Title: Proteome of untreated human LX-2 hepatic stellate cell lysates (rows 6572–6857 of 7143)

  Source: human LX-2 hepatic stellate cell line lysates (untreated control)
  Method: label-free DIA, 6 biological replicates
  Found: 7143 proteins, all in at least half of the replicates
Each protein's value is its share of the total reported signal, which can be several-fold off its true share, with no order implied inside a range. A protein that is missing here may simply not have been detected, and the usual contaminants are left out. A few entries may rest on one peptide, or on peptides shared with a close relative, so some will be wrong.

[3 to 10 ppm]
gene_name	description
ABITRAM	Protein Abitram
ADAMTS7	A disintegrin and metalloproteinase with thrombospondin motifs 7
ADAT2	tRNA-specific adenosine deaminase 2
ADCY9	Adenylate cyclase type 9
AFF1	AF4/FMR2 family member 1
AFTPH	Aftiphilin
AGGF1	Angiogenic factor with G patch and FHA domains 1
AGTPBP1	Cytosolic carboxypeptidase 1
AKAP5	A-kinase anchor protein 5
AKT3	RAC-gamma serine/threonine-protein kinase
ANGEL2	Protein angel homolog 2
ANKIB1	Ankyrin repeat and IBR domain-containing protein 1
AP1S3	AP-1 complex subunit sigma-3
AP4E1	AP-4 complex subunit epsilon-1
APH1A	Gamma-secretase subunit APH-1A
ARHGAP22	Rho GTPase-activating protein 22
ARID2	AT-rich interactive domain-containing protein 2
ARID4B	AT-rich interactive domain-containing protein 4B
ARSK	Arylsulfatase K
ATP11B	Phospholipid-transporting ATPase IF
ATP2A3	Sarcoplasmic/endoplasmic reticulum calcium ATPase 3
ATP7A	Copper-transporting ATPase 1
ATPAF1	ATP synthase mitochondrial F1 complex assembly factor 1
B3GALT6	Beta-1,3-galactosyltransferase 6
BAZ2A	Bromodomain adjacent to zinc finger domain protein 2A
CAAP1	Caspase activity and apoptosis inhibitor 1
CABLES2	CDK5 and ABL1 enzyme substrate 2
CCDC14	Coiled-coil domain-containing protein 14
CCDC186	Coiled-coil domain-containing protein 186
CCN3	CCN family member 3
CDC123	Translation initiation factor eIF2 assembly protein
CDC7	Cell division cycle 7-related protein kinase
CDCA8	Borealin
CDKN1A	Cyclin-dependent kinase inhibitor 1
CDKN1B	Cyclin-dependent kinase inhibitor 1B
CENPI	Centromere protein I
CEP44	Centrosomal protein of 44 kDa
CFAP410	Cilia- and flagella-associated protein 410
CHKB	Choline/ethanolamine kinase
CHML	Rab proteins geranylgeranyltransferase component A 2
CHPF2	Chondroitin sulfate glucuronyltransferase
CLDND1	Claudin domain-containing protein 1
CLIC5	Chloride intracellular channel protein 5
CNNM4	Metal transporter CNNM4
COL25A1	Collagen alpha-1(XXV) chain
COQ2	4-hydroxybenzoate polyprenyltransferase, mitochondrial
COQ9	Ubiquinone biosynthesis protein COQ9, mitochondrial
COX15	Heme A synthase COX15
COX16	Cytochrome c oxidase assembly protein COX16 homolog, mitochondrial
CTDSPL2	CTD small phosphatase-like protein 2
DAB2IP	Disabled homolog 2-interacting protein
DCDC2	Doublecortin domain-containing protein 2
DHX32	Putative pre-mRNA-splicing factor ATP-dependent RNA helicase DHX32
DIPK1A	Divergent protein kinase domain 1A
DIS3L	DIS3-like exonuclease 1
DNAAF2	Protein kintoun
DPH1	2-(3-amino-3-carboxypropyl)histidine synthase subunit 1
DPP7	Dipeptidyl peptidase 2
EEIG2	EEIG family member 2
EMB	Embigin
ERF	ETS domain-containing transcription factor ERF
EVI2B	Protein EVI2B
EVI5L	EVI5-like protein
FAM171A1	Protein FAM171A1
FAM185A	Protein FAM185A
FAM210B	Protein FAM210B, mitochondrial
FAM219A	Protein FAM219A
FAT4	Protocadherin Fat 4
FBRS	Probable fibrosin-1
FBXO33	F-box only protein 33
FBXO5	F-box only protein 5
FBXO9	F-box only protein 9
FHIP1B	FHF complex subunit HOOK-interacting protein 1B
FMN2	Formin-2
FNIP1	Folliculin-interacting protein 1
FPGS	Folylpolyglutamate synthase, mitochondrial
GBP5	Guanylate-binding protein 5
GGACT	Gamma-glutamylaminecyclotransferase
GNG11	Guanine nucleotide-binding protein G(I)/G(S)/G(O) subunit gamma-11
GPC6	Glypican-6
GPR176	G-protein coupled receptor 176
GTF2H5	General transcription factor IIH subunit 5
GTPBP3	5-taurinomethyluridine-[tRNA] synthase subunit GTPB3, mitochondrial
H3BQF6	Methyltransferase domain-containing protein
HDAC4	Histone deacetylase 4
HEXIM2	Protein HEXIM2
HMG20B	SWI/SNF-related matrix-associated actin-dependent regulator of chromatin subfamily E member 1-related
HSPBAP1	HSPB1-associated protein 1
HYAL2	Hyaluronidase-2
IFI30	Gamma-interferon-inducible lysosomal thiol reductase
IFRD1	Interferon-related developmental regulator 1
ING1	Inhibitor of growth protein 1
ING2	Inhibitor of growth protein 2
INO80E	INO80 complex subunit E
INPP4B	Inositol polyphosphate 4-phosphatase type II
ITFG1	T-cell immunomodulatory protein
ITFG2	KICSTOR complex protein ITFG2
JMJD7	Bifunctional peptidase and (3S)-lysyl hydroxylase JMJD7
KANSL3	KAT8 regulatory NSL complex subunit 3
KDM4B	Lysine-specific demethylase 4B
KDM6A	Lysine-specific demethylase 6A
KIF18B	Kinesin-like protein KIF18B
KLF13	Krueppel-like factor 13
KLHDC2	Kelch domain-containing protein 2
KLHL26	Kelch-like protein 26
KMT2D	Histone-lysine N-methyltransferase 2D
LIN9	Protein lin-9 homolog
LIPG	Endothelial lipase
LMO4	LIM domain transcription factor LMO4
LONP2	Lon protease homolog 2, peroxisomal
LPGAT1	Acyl-CoA:lysophosphatidylglycerol acyltransferase 1
LPIN2	Phosphatidate phosphatase LPIN2
LRCH2	Leucine-rich repeat and calponin homology domain-containing protein 2
LRP8	Low-density lipoprotein receptor-related protein 8
LYZ	Lysozyme C
MACROH2A1	Core histone macro-H2A.1
MAGED1	Melanoma-associated antigen D1
MAGED4	Melanoma-associated antigen D4
MAN2A2	Alpha-mannosidase 2x
MAP4K2	Mitogen-activated protein kinase kinase kinase kinase 2
MAPKAPK3	MAP kinase-activated protein kinase 3
MAU2	MAU2 chromatid cohesion factor homolog
MBLAC1	Metallo-beta-lactamase domain-containing protein 1
MBOAT2	Membrane-bound glycerophospholipid O-acyltransferase 2
MCM3AP	Germinal-center associated nuclear protein
MCOLN1	Mucolipin-1
MED13	Mediator of RNA polymerase II transcription subunit 13
MED6	Mediator of RNA polymerase II transcription subunit 6
MERTK	Tyrosine-protein kinase Mer
MIGA1	Mitoguardin 1
MLPH	Melanophilin
MLX	Max-like protein X
MOB3C	MOB kinase activator 3C
MPHOSPH10	U3 small nucleolar ribonucleoprotein protein MPP10
MPHOSPH6	M-phase phosphoprotein 6
MSANTD2	Myb/SANT-like DNA-binding domain-containing protein 2
MYO19	Unconventional myosin-XIX
MYO9A	Unconventional myosin-IXa
NBR1	Next to BRCA1 gene 1 protein
NDUFAF7	Protein arginine methyltransferase NDUFAF7, mitochondrial
NDUFV3	NADH dehydrogenase [ubiquinone] flavoprotein 3, mitochondrial
NEURL4	Neuralized-like protein 4
NFXL1	NF-X1-type zinc finger protein NFXL1
NFYA	Nuclear transcription factor Y subunit alpha
NIPA2	Magnesium transporter NIPA2
NLRP1	NACHT, LRR and PYD domains-containing protein 1
NLRP2	NACHT, LRR and PYD domains-containing protein 2
NOL6	Nucleolar protein 6
NPAT	Protein NPAT
NRXN3	Neurexin-3
NTAQ1	Protein N-terminal glutamine amidohydrolase
NUDT18	8-oxo-dGDP phosphatase NUDT18
OAF	Out at first protein homolog
OGFOD2	2-oxoglutarate and iron-dependent oxygenase domain-containing protein 2
OLFML3	Olfactomedin-like protein 3
OSBPL5	Oxysterol-binding protein-related protein 5
PDE2A	cGMP-dependent 3',5'-cyclic phosphodiesterase
PEX26	Peroxisome assembly protein 26
PFN3	Profilin-3
PHC1	Polyhomeotic-like protein 1
PHLDA1	Pleckstrin homology-like domain family A member 1
PIAS4	E3 SUMO-protein ligase PIAS4
PIKFYVE	1-phosphatidylinositol 3-phosphate 5-kinase
PKNOX1	Homeobox protein PKNOX1
PLAAT3	Phospholipase A and acyltransferase 3
PLEKHA7	Pleckstrin homology domain-containing family A member 7
PLEKHG3	Pleckstrin homology domain-containing family G member 3
PLXDC1	Plexin domain-containing protein 1
PMAIP1	Phorbol-12-myristate-13-acetate-induced protein 1
PMS2P11	Putative postmeiotic segregation increased 2-like protein 11
POC1A	POC1 centriolar protein homolog A
POLR1H	DNA-directed RNA polymerase I subunit RPA12
POLR3B	DNA-directed RNA polymerase III subunit RPC2
POMK	Protein O-mannose kinase
PPP1R37	Protein phosphatase 1 regulatory subunit 37
PPP2R3C	Serine/threonine-protein phosphatase 2A regulatory subunit B'' subunit gamma
PRRT3	Proline-rich transmembrane protein 3
PTN	Pleiotrophin
PUS7L	Pseudouridylate synthase PUS7L
R3HCC1L	Coiled-coil domain-containing protein R3HCC1L
RAB3IP	Rab-3A-interacting protein
RBM12B	RNA-binding protein 12B
RBM34	RNA-binding protein 34
RC3H1	Roquin-1
RCHY1	RING finger and CHY zinc finger domain-containing protein 1
RGS22	Regulator of G-protein signaling 22
RHBDF2	Inactive rhomboid protein 2
RHPN2	Rhophilin-2
RNF146	E3 ubiquitin-protein ligase RNF146
RNF169	E3 ubiquitin-protein ligase RNF169
RPAP2	Putative RNA polymerase II subunit B1 CTD phosphatase RPAP2
RPP21	Ribonuclease P protein subunit p21
RRS1	Ribosome biogenesis regulatory protein homolog
RTKN2	Rhotekin-2
RYBP	RING1 and YY1-binding protein
SCAF1	Splicing factor, arginine/serine-rich 19
SCAI	Protein SCAI
SCAP	Sterol regulatory element-binding protein cleavage-activating protein
SDF2	Stromal cell-derived factor 2
SECISBP2	Selenocysteine insertion sequence-binding protein 2
SECISBP2L	Selenocysteine insertion sequence-binding protein 2-like
SELENOK	Selenoprotein K
SEMA4C	Semaphorin-4C
SERF2	Small EDRK-rich factor 2
SESN2	Sestrin-2
SETD2	Histone-lysine N-methyltransferase SETD2
SGCB	Beta-sarcoglycan
SIAE	Sialate O-acetylesterase
SIPA1L3	Signal-induced proliferation-associated 1-like protein 3
SIX4	Homeobox protein SIX4
SLC22A4	Solute carrier family 22 member 4
SLC30A5	Proton-coupled zinc antiporter SLC30A5
SLC4A10	Sodium-driven chloride bicarbonate exchanger
SLC66A3	Solute carrier family 66 member 3
SMC5	Structural maintenance of chromosomes protein 5
SNIP1	Smad nuclear-interacting protein 1
SNX14	Sorting nexin-14
SPAG1	Sperm-associated antigen 1
SPATA33	Spermatogenesis-associated protein 33
SPECC1	Cytospin-B
SRGN	Serglycin
SRPX	Sushi repeat-containing protein SRPX
SSBP4	Single-stranded DNA-binding protein 4
STC1	Stanniocalcin-1
STK32C	Serine/threonine-protein kinase 32C
SVBP	Small vasohibin-binding protein
SVIL	Supervillin
TACC2	Transforming acidic coiled-coil-containing protein 2
TAF5L	TAF5-like RNA polymerase II p300/CBP-associated factor-associated factor 65 kDa subunit 5L
TANGO6	Transport and Golgi organization protein 6 homolog
TBC1D12	TBC1 domain family member 12
TBC1D4	TBC1 domain family member 4
TBX3	T-box transcription factor TBX3
TDRD3	Tudor domain-containing protein 3
TEFM	Transcription elongation factor, mitochondrial
TERF2	Telomeric repeat-binding factor 2
THAP10	THAP domain-containing protein 10
THEM4	Acyl-coenzyme A thioesterase THEM4
TLK1	Serine/threonine-protein kinase tousled-like 1
TMEM135	Transmembrane protein 135
TMEM161A	Transmembrane protein 161A
TNFRSF12A	Tumor necrosis factor receptor superfamily member 12A
TNIK	TRAF2 and NCK-interacting protein kinase
TPRN	Taperin
TPST2	Protein-tyrosine sulfotransferase 2
TRAF7	E3 ubiquitin-protein ligase TRAF7
TRIAP1	TP53-regulated inhibitor of apoptosis 1
TRIM59	Tripartite motif-containing protein 59
TRMT61B	tRNA (adenine(58)-N(1))-methyltransferase, mitochondrial
TRUB2	Pseudouridylate synthase TRUB2, mitochondrial
TSPAN31	Tetraspanin-31
TSPYL5	Testis-specific Y-encoded-like protein 5
TTC38	Tetratricopeptide repeat protein 38
TWIST2	Twist-related protein 2
UBALD2	UBA-like domain-containing protein 2
UBE2E3	Ubiquitin-conjugating enzyme E2 E3
UBXN8	UBX domain-containing protein 8
UGGT2	UDP-glucose:glycoprotein glucosyltransferase 2
ULBP3	UL16-binding protein 3
UMAD1	UBAP1-MVB12-associated (UMA)-domain containing protein 1
UNC50	Protein unc-50 homolog
USE1	Vesicle transport protein USE1
USP27X	Ubiquitin carboxyl-terminal hydrolase 27
USP9Y	Ubiquitin carboxyl-terminal hydrolase 9Y
VIPAS39	Spermatogenesis-defective protein 39 homolog
WDR47	WD repeat-containing protein 47
WDR89	WD repeat-containing protein 89
WRN	Bifunctional 3'-5' exonuclease/ATP-dependent helicase WRN
WWP2	NEDD4-like E3 ubiquitin-protein ligase WWP2
XRCC3	DNA repair protein XRCC3
YAF2	YY1-associated factor 2
YBEY	Endoribonuclease YbeY
ZEB1	Zinc finger E-box-binding homeobox 1
ZER1	Protein zer-1 homolog
ZFP64	Zinc finger protein 64
ZMYM4	Zinc finger MYM-type protein 4
ZNF574	Zinc finger protein 574
ZNF609	Zinc finger protein 609
ZNF655	Zinc finger protein 655
ZNF687	Zinc finger protein 687

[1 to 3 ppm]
gene	protein_name
CEP72	Centrosomal protein of 72 kDa
DNTTIP2	Deoxynucleotidyltransferase terminal-interacting protein 2
EAF1	ELL-associated factor 1
GZF1	GDNF-inducible zinc finger protein 1
ICOSLG	ICOS ligand
RIN2	Ras and Rab interactor 2